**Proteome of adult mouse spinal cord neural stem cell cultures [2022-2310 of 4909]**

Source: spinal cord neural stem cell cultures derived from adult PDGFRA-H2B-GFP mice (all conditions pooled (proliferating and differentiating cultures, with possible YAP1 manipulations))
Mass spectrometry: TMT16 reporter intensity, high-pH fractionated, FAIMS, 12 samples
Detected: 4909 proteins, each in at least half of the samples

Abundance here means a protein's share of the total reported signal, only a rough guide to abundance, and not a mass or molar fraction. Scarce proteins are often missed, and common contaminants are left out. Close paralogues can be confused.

| symbol | name | share (ppm) |
| --- | --- | --- |
| Ndufa6 | NADH dehydrogenase [ubiquinone] 1 alpha subcomplex subunit 6 | 91 |
| Camk1 | Calcium/calmodulin-dependent protein kinase type 1 | 91 |
| Tmem30a | Cell cycle control protein 50A | 91 |
| Wipi2 | WD repeat domain phosphoinositide-interacting protein 2 | 91 |
| Ddx41 | Probable ATP-dependent RNA helicase DDX41 | 91 |
| Eps15l1 | Epidermal growth factor receptor substrate 15-like 1 | 90 |
| Mrpl13 | Large ribosomal subunit protein uL13m | 90 |
| Cdk5rap3 | CDK5 regulatory subunit-associated protein 3 | 90 |
| Tceal3/Tceal5 | Transcription elongation factor A protein-like 3 | 90 |
| Tbcd | Tubulin-specific chaperone D | 90 |
| Csk | Tyrosine-protein kinase CSK | 90 |
| Mtx1 | Metaxin-1 | 90 |
| Diablo | Diablo IAP-binding mitochondrial protein | 90 |
| Pbdc1 | Protein PBDC1 | 90 |
| Pls3 | Plastin-3 | 90 |
| Pipox | Peroxisomal sarcosine oxidase | 90 |
| Gpsm1 | G-protein-signaling modulator 1 | 90 |
| Nub1 | NEDD8 ultimate buster 1 | 90 |
| Ep300 | Histone acetyltransferase p300 | 89 |
| Ube2r2 | Ubiquitin-conjugating enzyme E2 R2 | 89 |
| Wapl | Wings apart-like protein homolog | 89 |
| Ilkap | Integrin-linked kinase-associated serine/threonine phosphatase 2C | 89 |
| Sos1 | Son of sevenless homolog 1 | 89 |
| Amacr | Alpha-methylacyl-CoA racemase | 89 |
| Gtf3c4 | General transcription factor 3C polypeptide 4 | 89 |
| Ranbp9 | Ran-binding protein 9 | 89 |
| Ano6 | Anoctamin-6 | 89 |
| Stom | Stomatin | 89 |
| Ahctf1 | Protein ELYS | 89 |
| Carmil1 | F-actin-uncapping protein LRRC16A | 88 |
| Abcc4 | ATP-binding cassette sub-family C member 4 | 88 |
| Ppt2 | Lysosomal thioesterase PPT2 | 88 |
| Nisch | Nischarin | 88 |
| Pon2 | Serum paraoxonase/arylesterase 2 | 88 |
| Cul4a | Cullin-4A | 88 |
| Cpsf3 | Cleavage and polyadenylation specificity factor subunit 3 | 88 |
| Cdc73 | Parafibromin | 88 |
| P33monox | Putative monooxygenase p33MONOX | 88 |
| Mrpl39 | Large ribosomal subunit protein mL39 | 88 |
| Ogdhl | 2-oxoglutarate dehydrogenase-like, mitochondrial | 88 |
| Cotl1 | Coactosin-like protein | 88 |
| Bod1l | Biorientation of chromosomes in cell division protein 1-like 1 | 88 |
| Pcmt1 | Protein-L-isoaspartate(D-aspartate) O-methyltransferase | 87 |
| Rtf1 | RNA polymerase-associated protein RTF1 homolog | 87 |
| Dnttip2 | Deoxynucleotidyltransferase terminal-interacting protein 2 | 87 |
| Acyp2 | Acylphosphatase-2 | 87 |
| Osgep | tRNA N6-adenosine threonylcarbamoyltransferase | 87 |
| Top3b | DNA topoisomerase 3-beta-1 | 87 |
| Acsf3 | Malonate--CoA ligase ACSF3, mitochondrial | 87 |
| Coq9 | Ubiquinone biosynthesis protein COQ9, mitochondrial | 87 |
| Dcun1d5 | DCN1-like protein 5 | 87 |
| Bin1 | Myc box-dependent-interacting protein 1 | 87 |
| Utp14a | U3 small nucleolar RNA-associated protein 14 homolog A | 87 |
| Mrps34 | Small ribosomal subunit protein mS34 | 87 |
| Hdhd3 | Haloacid dehalogenase-like hydrolase domain-containing protein 3 | 87 |
| Pfdn1 | Prefoldin subunit 1 | 86 |
| Utp15 | U3 small nucleolar RNA-associated protein 15 homolog | 86 |
| Dtna | Dystrobrevin alpha | 86 |
| Mob4 | MOB-like protein phocein | 86 |
| Epm2aip1 | EPM2A-interacting protein 1 | 86 |
| Fryl | FRY like transcription coactivator | 86 |
| Poglut1 | Protein O-glucosyltransferase 1 | 86 |
| Bpgm | Bisphosphoglycerate mutase | 86 |
| Pus10 | tRNA pseudouridine synthase Pus10 | 86 |
| Czib | CXXC motif containing zinc binding protein | 86 |
| Nol11 | Nucleolar protein 11 | 86 |
| Commd2 | COMM domain-containing protein 2 | 86 |
| Pak1ip1 | p21-activated protein kinase-interacting protein 1 | 86 |
| Arl6ip5 | PRA1 family protein 3 | 85 |
| Gatad2a | Transcriptional repressor p66 alpha | 85 |
| Plrg1 | Pleiotropic regulator 1 | 85 |
| Maip1 | m-AAA protease-interacting protein 1, mitochondrial | 85 |
| Cracd | Capping protein-inhibiting regulator of actin dynamics | 85 |
| Tex10 | Testis-expressed protein 10 | 85 |
| Slc25a25 | Mitochondrial adenyl nucleotide antiporter SLC25A25 | 85 |
| Slc39a7 | Zinc transporter SLC39A7 | 85 |
| Maob | Amine oxidase [flavin-containing] B | 85 |
| Leo1 | RNA polymerase-associated protein LEO1 | 85 |
| Cep170 | Centrosomal protein of 170 kDa | 85 |
| Lss | Lanosterol synthase | 85 |
| Sar1a | Small COPII coat GTPase SAR1A | 85 |
| Rbbp6 | E3 ubiquitin-protein ligase RBBP6 | 85 |
| Mrpl22 | Large ribosomal subunit protein uL22m | 85 |
| Adprs | ADP-ribosylhydrolase ARH3 | 85 |
| Auh | Methylglutaconyl-CoA hydratase, mitochondrial | 85 |
| Tapt1 | Transmembrane anterior posterior transformation protein 1 | 84 |
| Cbr4 | 3-oxoacyl-[acyl-carrier-protein] reductase | 84 |
| Gtf3c5 | General transcription factor 3C polypeptide 5 | 84 |
| Nol6 | Nucleolar protein 6 | 84 |
| Ndufb3 | NADH dehydrogenase [ubiquinone] 1 beta subcomplex subunit 3 | 84 |
| Aamp | Angio-associated migratory cell protein | 84 |
| Chmp5 | Charged multivesicular body protein 5 | 84 |
| Mrps26 | Small ribosomal subunit protein mS26 | 84 |
| Zfp758 | Zinc finger protein 758 | 84 |
| Snap29 | Synaptosomal-associated protein 29 | 84 |
| Ppp1r21 | Protein phosphatase 1 regulatory subunit 21 | 84 |
| Hm13 | Signal peptide peptidase | 83 |
| Strn4 | Striatin-4 | 83 |
| Rnf214 | RING finger protein 214 | 83 |
| Arhgap21 | Rho GTPase-activating protein 21 | 83 |
| Rock1 | Rho-associated protein kinase 1 | 83 |
| Htra2 | Serine protease HTRA2, mitochondrial | 83 |
| Arf5 | ADP-ribosylation factor 5 | 83 |
| Rad21 | Double-strand-break repair protein rad21 homolog | 83 |
| Gak | Cyclin-G-associated kinase | 83 |
| Dpm1 | Dolichol-phosphate mannosyltransferase subunit 1 | 83 |
| Rab21 | Ras-related protein Rab-21 | 83 |
| Gyg1 | Glycogenin-1 | 83 |
| Jpt1 | Jupiter microtubule associated homolog 1 | 83 |
| Ndufs8 | NADH dehydrogenase [ubiquinone] iron-sulfur protein 8, mitochondrial | 83 |
| Cdc37l1 | Hsp90 co-chaperone Cdc37-like 1 | 83 |
| Atp1b1 | Sodium/potassium-transporting ATPase subunit beta-1 | 83 |
| Poldip2 | Polymerase delta-interacting protein 2 | 82 |
| Glb1 | Beta-galactosidase | 82 |
| Wiz | Protein Wiz | 82 |
| Amt | Aminomethyltransferase, mitochondrial | 82 |
| Sarm1 | NAD(+) hydrolase SARM1 | 82 |
| Acad10 | Acyl-CoA dehydrogenase family member 10 | 82 |
| Upf3b | UPF3 regulator of nonsense transcripts homolog B (yeast) | 82 |
| Las1l | Ribosomal biogenesis protein LAS1L | 82 |
| Sel1l | Protein sel-1 homolog 1 | 82 |
| Wdr3 | WD repeat-containing protein 3 | 82 |
| Nbea | Neurobeachin | 82 |
| Gga1 | ADP-ribosylation factor-binding protein GGA1 | 81 |
| Atp8a1 | Phospholipid-transporting ATPase IA | 81 |
| Tnik/Mink1 | Traf2 and NCK-interacting protein kinase | 81 |
| Ccdc25 | Coiled-coil domain-containing protein 25 | 81 |
| Baiap2 | BAR/IMD domain-containing adapter protein 2 | 81 |
| Gtf2e1 | General transcription factor IIE subunit 1 | 81 |
| Ncoa1 | Nuclear receptor coactivator 1 | 81 |
| Rab5b | Ras-related protein Rab-5B | 81 |
| Pin1 | Peptidyl-prolyl cis-trans isomerase NIMA-interacting 1 | 81 |
| Sord | Sorbitol dehydrogenase | 81 |
| Pgls | 6-phosphogluconolactonase | 81 |
| Rer1 | Protein RER1 | 81 |
| Smarca2 | SWI/SNF-related matrix-associated actin-dependent regulator of chromatin subfamily A member 2 | 81 |
| Tmem214 | Transmembrane protein 214 | 80 |
| Synj1 | Synaptojanin-1 | 80 |
| Slc1a2 | Excitatory amino acid transporter 2 | 80 |
| Nudt16 | U8 snoRNA-decapping enzyme | 80 |
| Rbm27 | RNA-binding protein 27 | 80 |
| Stoml2 | Stomatin-like protein 2, mitochondrial | 80 |
| Gtpbp1 | GTP-binding protein 1 | 80 |
| Cdk4 | Cyclin-dependent kinase 4 | 80 |
| Mapk8ip3 | C-Jun-amino-terminal kinase-interacting protein 3 | 80 |
| Ctps2 | CTP synthase 2 | 80 |
| Aff4 | AF4/FMR2 family member 4 | 80 |
| Vps50 | Syndetin | 80 |
| Serpinb1a/Serpinb1c | Leukocyte elastase inhibitor A | 79 |
| Sec11a | Signal peptidase complex catalytic subunit SEC11A | 79 |
| Mcrip1 | Mapk-regulated corepressor-interacting protein 1 | 79 |
| Vbp1 | Prefoldin subunit 3 | 79 |
| Ntm | Neurotrimin | 79 |
| Vps13c | Intermembrane lipid transfer protein VPS13C | 79 |
| Usp4 | Ubiquitin carboxyl-terminal hydrolase 4 | 79 |
| Eif1/Eif1b | Eukaryotic translation initiation factor 1 | 79 |
| Bag1 | BAG family molecular chaperone regulator 1 | 79 |
| Tdrd3 | Tudor domain-containing protein 3 | 79 |
| Lsm12 | Protein LSM12 | 78 |
| Chmp2a | Charged multivesicular body protein 2a | 78 |
| Exoc5 | Exocyst complex component 5 | 78 |
| Mettl16 | RNA N(6)-adenosine-methyltransferase METTL16 | 78 |
| Ptcd3 | Small ribosomal subunit protein mS39 | 78 |
| Swap70 | Switch-associated protein 70 | 78 |
| Mrps28 | Small ribosomal subunit protein bS1m | 78 |
| Jmjd1c | Probable JmjC domain-containing histone demethylation protein 2C | 78 |
| Lactb2 | Endoribonuclease LACTB2 | 78 |
| Mrps16 | Small ribosomal subunit protein bS16m | 78 |
| Stk38 | Serine/threonine-protein kinase 38 | 78 |
| Eps8 | Epidermal growth factor receptor kinase substrate 8 | 78 |
| Rpa2 | Replication protein A 32 kDa subunit | 78 |
| Pfdn5 | Prefoldin subunit 5 | 78 |
| Dnajc2 | DnaJ homolog subfamily C member 2 | 77 |
| Srp14 | Signal recognition particle 14 kDa protein | 77 |
| Ptk7 | Inactive tyrosine-protein kinase 7 | 77 |
| Apeh | Acylamino-acid-releasing enzyme | 77 |
| Prpf38b | Pre-mRNA-splicing factor 38B | 77 |
| Erap1 | Endoplasmic reticulum aminopeptidase 1 | 77 |
| Eef1akmt2 | EEF1A lysine methyltransferase 2 | 77 |
| Dpp8 | Dipeptidyl peptidase 8 | 77 |
| Mrpl47 | Large ribosomal subunit protein uL29m | 77 |
| Kif3a | Kinesin-like protein KIF3A | 77 |
| Tubg2/Tubg1 | Tubulin gamma-2 chain | 77 |
| Fdxr | NADPH:adrenodoxin oxidoreductase, mitochondrial | 77 |
| Stau1 | Double-stranded RNA-binding protein Staufen homolog 1 | 77 |
| Vhl | von Hippel-Lindau disease tumor suppressor | 77 |
| Amdhd2 | N-acetylglucosamine-6-phosphate deacetylase | 77 |
| Fam50a/Fam50b | Protein FAM50A | 77 |
| Fam162a | Protein FAM162A | 77 |
| Psmb6 | Proteasome subunit beta type-6 | 77 |
| Rbm6 | RNA binding motif protein 6 | 77 |
| Eny2 | Transcription and mRNA export factor ENY2 | 77 |
| Rnaseh2a | Ribonuclease H2 subunit A | 77 |
| Igbp1 | Immunoglobulin-binding protein 1 | 77 |
| Larp4b | La-related protein 4B | 77 |
| Mpst | 3-mercaptopyruvate sulfurtransferase | 76 |
| Elp3 | Elongator complex protein 3 | 76 |
| Rbbp5 | Retinoblastoma-binding protein 5 | 76 |
| Armc1 | Armadillo repeat-containing protein 1 | 76 |
| Wdr43 | WD repeat-containing protein 43 | 76 |
| Npepl1 | Probable aminopeptidase NPEPL1 | 76 |
| Adrm1 | Proteasomal ubiquitin receptor ADRM1 | 76 |
| Tor1aip1 | Torsin-1A-interacting protein 1 | 76 |
| Hspa14 | Heat shock 70 kDa protein 14 | 76 |
| Znf532 | Zinc finger protein 532 | 76 |
| Fkbp8 | Peptidyl-prolyl cis-trans isomerase FKBP8 | 76 |
| Ddr1 | Epithelial discoidin domain-containing receptor 1 | 76 |
| Rsf1 | Remodeling and spacing factor 1 | 76 |
| Psme3ip1 | PSME3-interacting protein | 76 |
| Gnl2 | Nucleolar GTP-binding protein 2 | 76 |
| Tbl2 | Transducin beta-like protein 2 | 76 |
| Lsm8 | U6 snRNA-associated Sm-like protein LSm8 | 75 |
| Pafah1b3 | Platelet-activating factor acetylhydrolase IB subunit alpha1 | 75 |
| Q9D937 | Uncharacterized protein C11orf98 homolog | 75 |
| Slc38a1 | Sodium-coupled neutral amino acid symporter 1 | 75 |
| Gaa | Lysosomal alpha-glucosidase | 75 |
| Ccdc22 | Coiled-coil domain-containing protein 22 | 75 |
| Zfp41 | Zinc finger protein 41 | 75 |
| Scaf11 | SR-related CTD-associated factor 11 | 75 |
| Aqp4 | Aquaporin-4 | 75 |
| Nae1 | NEDD8-activating enzyme E1 regulatory subunit | 75 |
| Dnm3 | Dynamin-3 | 75 |
| Cyb5b | Cytochrome b5 type B | 75 |
| Gemin5 | Gem-associated protein 5 | 75 |
| Rbmx | RNA-binding motif protein, X chromosome | 75 |
| Oxnad1 | Oxidoreductase NAD-binding domain-containing protein 1 | 75 |
| Dda1 | DET1- and DDB1-associated protein 1 | 75 |
| Dmap1 | DNA methyltransferase 1-associated protein 1 | 75 |
| Fbxo22 | F-box only protein 22 | 75 |
| Fn3krp | Ketosamine-3-kinase | 74 |
| Mapre3 | Microtubule-associated protein RP/EB family member 3 | 74 |
| Rfk | Riboflavin kinase | 74 |
| Snx18 | Sorting nexin-18 | 74 |
| Spcs1 | Signal peptidase complex subunit 1 | 74 |
| Armc10 | Armadillo repeat-containing protein 10 | 74 |
| Mrps25 | Small ribosomal subunit protein mS25 | 74 |
| Tbc1d9b | TBC1 domain family member 9B | 74 |
| Nptn | Neuroplastin | 74 |
| Champ1 | Chromosome alignment-maintaining phosphoprotein 1 | 74 |
| Cwc15 | Spliceosome-associated protein CWC15 homolog | 74 |
| Pigk | GPI-anchor transamidase | 74 |
| Atp6v0a1 | V-type proton ATPase 116 kDa subunit a 1 | 74 |
| Vipas39 | Spermatogenesis-defective protein 39 homolog | 74 |
| Trio | Triple functional domain protein | 74 |
| Mtor | Serine/threonine-protein kinase mTOR | 73 |
| Ppil1 | Peptidyl-prolyl cis-trans isomerase-like 1 | 73 |
| Kif3b | Kinesin-like protein KIF3B | 73 |
| Ubxn6 | UBX domain-containing protein 6 | 73 |
| Tmem181a | Transmembrane protein 181A | 73 |
| Med16 | Mediator of RNA polymerase II transcription subunit 16 | 73 |
| Acap2 | Arf-GAP with coiled-coil, ANK repeat and PH domain-containing protein 2 | 73 |
| Gab1 | GRB2-associated-binding protein 1 | 73 |
| Gfus | GDP-L-fucose synthase | 73 |
| Gpaa1 | GPI-anchor transamidase component GPAA1 | 73 |
| Scfd1 | Sec1 family domain-containing protein 1 | 73 |
| Septin10 | Septin-10 | 73 |
| Mttp | Microsomal triglyceride transfer protein large subunit | 73 |
| Wdr11 | WD repeat-containing protein 11 | 73 |
| Smc4 | Structural maintenance of chromosomes protein 4 | 73 |
| Zeb1 | Zinc finger E-box-binding homeobox 1 | 73 |
| Eif2b1 | Translation initiation factor eIF2B subunit alpha | 73 |
| Ppie | Peptidyl-prolyl cis-trans isomerase E | 73 |
| Senp3 | Sentrin-specific protease 3 | 72 |
| Phf5a | PHD finger-like domain-containing protein 5A | 72 |
| Ndufs6 | NADH dehydrogenase [ubiquinone] iron-sulfur protein 6, mitochondrial | 72 |
| Wbp11 | WW domain-binding protein 11 | 72 |
| Pepd | Xaa-Pro dipeptidase | 72 |
| Brox | BRO1 domain-containing protein BROX | 72 |
| Atat1 | Alpha-tubulin N-acetyltransferase 1 | 72 |
| Sall2 | Sal-like protein 2 | 72 |
| Mrpl58 | Large ribosomal subunit protein mL62 | 72 |
| Fmr1 | Fragile X messenger ribonucleoprotein 1 | 72 |
| Gon4l | GON-4-like protein | 72 |
| Gclm | Glutamate--cysteine ligase regulatory subunit | 72 |
| Abcf2 | ATP-binding cassette sub-family F member 2 | 72 |
| Fsd1 | Fibronectin type III and SPRY domain-containing protein 1 | 71 |
| Naa10/Naa11 | N-alpha-acetyltransferase 10 | 71 |
| Exosc6 | Exosome complex component MTR3 | 71 |
| Sec13 | Protein SEC13 homolog | 71 |
| Naga | Alpha-N-acetylgalactosaminidase | 71 |
| Ddx27 | Probable ATP-dependent RNA helicase DDX27 | 71 |
| Lrrc57 | Leucine-rich repeat-containing protein 57 | 71 |
| Chordc1 | Cysteine and histidine-rich domain-containing protein 1 | 71 |
| Pbxip1 | Pre-B-cell leukemia transcription factor-interacting protein 1 | 71 |
| Wasf1 | Actin-binding protein WASF1 | 71 |
| Atp1b3 | Sodium/potassium-transporting ATPase subunit beta-3 | 71 |
| Wdr36 | WD repeat domain 36 | 71 |
| Nosip | Nitric oxide synthase-interacting protein | 71 |
| Aip | AH receptor-interacting protein | 71 |